Title: Hordeum vulgare Inosine-5-monophosphate dehydrogenase (M0UFT6)

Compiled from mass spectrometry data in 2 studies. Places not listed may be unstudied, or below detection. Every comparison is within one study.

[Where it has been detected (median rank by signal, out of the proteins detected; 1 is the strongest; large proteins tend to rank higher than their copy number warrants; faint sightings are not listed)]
- root tip; #360 of 3900 (1 study)
- root; #780 of 1900 (1 study)
- shoot; #1000 of 1800 (1 study)